Macaca mulatta FABP1, Fatty acid-binding protein, liver

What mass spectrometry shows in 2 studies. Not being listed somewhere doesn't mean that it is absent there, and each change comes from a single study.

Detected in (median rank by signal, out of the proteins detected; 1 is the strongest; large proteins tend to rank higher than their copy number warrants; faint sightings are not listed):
- liver [no. 37 of 4900 (1 study)]
- duodenum [no. 49 of 5900 (1 study)]
- cecum [no. 87 of 6500 (1 study)]
- ileocecum [no. 86 of 5300 (1 study)]
- kidney [no. 1800 of 5900 (1 study)]
- fallopian tube [no. 2700 of 6400 (1 study)]

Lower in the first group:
- gestation day 110 vs day 85, in albumin-depleted amniotic fluid from pregnant rhesus macaques: 3.7× (n=7)
- gestation day 135 vs day 85, in albumin-depleted amniotic fluid from pregnant rhesus macaques: 3.5× (n=7)